Title: V5HS41 putative tropomyosin in Ixodes ricinus

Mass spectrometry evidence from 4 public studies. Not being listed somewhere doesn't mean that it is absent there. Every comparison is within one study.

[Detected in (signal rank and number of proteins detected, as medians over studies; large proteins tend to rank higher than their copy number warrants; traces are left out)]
- midgut  no. 14 of 430 (3 studies, 13 to 28)
- eggs  no. 37 of 210 (1 study)

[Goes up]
- midgut of adult female Ixodes ricinus ticks | 4 days after detachment vs unfed | 2.1-fold (n=3)
- midgut of adult female Ixodes ricinus ticks | 6 days after detachment vs unfed | 1.6-fold (n=3)
- midgut of adult female Ixodes ricinus ticks | 11 days after detachment vs unfed | 2.2-fold (n=3)